Mus musculus Phkg1 – Phosphorylase b kinase gamma catalytic chain, skeletal muscle/heart isoform

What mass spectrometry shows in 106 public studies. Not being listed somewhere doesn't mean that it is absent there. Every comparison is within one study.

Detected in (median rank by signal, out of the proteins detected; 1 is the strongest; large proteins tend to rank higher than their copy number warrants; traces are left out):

- quadriceps muscle	no. 170 of 3100 (3 studies, 160 to 360)
- rectus femoris muscle	no. 180 of 2700 (1 study)
- gastrocnemius muscle	no. 260 of 2700 (7 studies, 160 to 400)
- muscle	no. 340 of 3500 (3 studies, 190 to 380)
- extensor digitorum longus muscle	no. 340 of 3400 (2 studies, 320 to 350)
- triceps brachii muscle	no. 290 of 2000 (1 study)
- skeletal muscle	no. 370 of 3000 (18 studies, middle half 290 to 600)
- tibialis anterior muscle	no. 380 of 1900 (4 studies, 330 to 480)
- soleus muscle	no. 1100 of 4500 (6 studies, 550 to 1400)
- diaphragm	no. 1400 of 6100 (1 study)
- flexor digitorum brevis muscle	no. 770 of 1700 (1 study)
- astrocytes	no. 2000 of 6200 (1 study)
- skeletal muscle fibers	no. 1100 of 1700 (2 studies, 980 to 1100)
- heart left ventricle	no. 2000 of 5100 (2 studies, 1700 to 2300)
- midbrain	no. 2200 of 5100 (1 study)
- muscle-tendon junction	no. 1900 of 3400 (1 study)
- left ventricle	no. 2300 of 5000 (2 studies, 2300 to 2400)
- cerebellum	no. 2700 of 6500 (4 studies, 2100 to 3400)
- heart infarct border zone	no. 2000 of 2900 (1 study)
- right atrium	no. 2800 of 5500 (2 studies, 2200 to 3400)
- left atrium	no. 2800 of 5300 (2 studies, 2200 to 3400)
- thalamus	no. 3700 of 8800 (1 study)
- heart	no. 2900 of 4800 (12 studies, middle half 2200 to 3200)
- bone marrow	no. 3600 of 7600 (2 studies, 3400 to 3800)
- hypothalamus	no. 3300 of 6300 (3 studies, 2800 to 4100)
- dentate gyrus	no. 2900 of 4700 (1 study)
- forebrain	no. 3700 of 7600 (1 study)
- sciatic nerve	no. 3800 of 6800 (2 studies, 2700 to 4800)
- brain	no. 3800 of 6700 (15 studies, middle half 3400 to 4000)
- subcutaneous white adipose tissue	no. 3600 of 6100 (3 studies, 3500 to 4200)
- lung	no. 4000 of 7000 (1 study)
- right ventricle	no. 3400 of 4900 (3 studies, 2000 to 3500)
- thoracic aorta	no. 4300 of 7900 (1 study)
- hippocampus	no. 4000 of 6700 (9 studies, middle half 3400 to 4200)
- prefrontal cortex	no. 4000 of 6300 (2 studies, 3700 to 4200)
- cerebral cortex	no. 4300 of 7100 (4 studies, 3700 to 4800)
- gonadal adipose tissue	no. 4200 of 6400 (1 study)
- striatum	no. 4300 of 6700 (4 studies, 2800 to 5200)
- cortex	no. 4500 of 6700 (1 study)
- liver	no. 5900 of 9600 (2 studies, 5400 to 6400)
- kidney	no. 7200 of 11000 (1 study)

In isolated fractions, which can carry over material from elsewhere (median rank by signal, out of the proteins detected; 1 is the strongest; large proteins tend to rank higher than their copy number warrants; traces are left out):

- gastrocnemius muscle, soluble fraction	no. 180 of 4300 (1 study)
- skeletal muscle, cytosol	no. 170 of 1500 (1 study)
- skeletal muscle, insoluble fraction	no. 210 of 1800 (1 study)
- skeletal muscle, soluble fraction	no. 310 of 3100 (1 study)
- skeletal muscle, myofibrillar fraction	no. 260 of 1100 (1 study)

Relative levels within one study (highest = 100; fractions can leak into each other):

- brain 100, liver 61, kidney 41
- skeletal muscle 100, brain 32, lung 12, subcutaneous white adipose tissue 12, down to gonadal adipose tissue 10

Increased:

- brain of C57BL/6J mice | 4 weeks vs 1 week of age | 2.7-fold (n=9)
- left ventricle of adult mice | high-fat diet, L-NAME and chronic hypoxia vs standard chow diet | 1.7-fold (n=5)

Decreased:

- biceps femoris muscle of young mice | voluntary wheel running vs sedentary, female mice at ZT4 | 1.5-fold (n=3)
- gastrocnemius muscle of adult male mice | COX10 knockout vs wild type | 3.5-fold (n=3)
- heart tissue of mice | heterozygous Chchd10 mutant knock-in vs wild type | 2.4-fold (n=4)
- NP-40 soluble fraction of left ventricles of 14-17 week old mice | Rbm20 knockout vs wild type | 1.5-fold (n=4)
- left ventricle of young adult female C57BL/6JArc mice | polypharmacy vs control, young females | 2.6-fold (n=5)
- right ventricle of mice | Pkp2 conditional knockout vs control | 1.5-fold (n=5)
- tibialis anterior skeletal muscle of adult mice | p300/CBP double knockout (day 5) vs wild type | 1.7-fold (n=3)
- back skin of adult mice | imiquimod with vehicle gel vs vehicle gel only | 1.6-fold (n=6)
- subcutaneous white adipose tissue of adult male C57BL/6 mice | high-fat diet in low responders vs control diet | quantified only in control diet (n=5)

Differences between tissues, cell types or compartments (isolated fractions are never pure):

- Mus musculus | dorsal spinal cord vs dorsal root ganglia | quantified only in Spinal cord (n=6)
- Mus musculus | kidney vs brain | 2.5-fold lower (n=2)
- Mus musculus | liver vs brain | 1.7-fold lower (n=2)
- myosin-heavy-chain-immunolabeled, laser-microdissected skeletal muscle fibers from soleus and tibialis anterior of wild-type mice | type IIb vs type I fibers | 7.7-fold higher (n=15)
- myosin-heavy-chain-immunolabeled, laser-microdissected skeletal muscle fibers from soleus and tibialis anterior of wild-type mice | type IIx vs type I fibers | 5-fold higher (n=13)
- soleus muscle of mice, dissected into parts | tendon vs central muscle | 6.2-fold lower (n=4)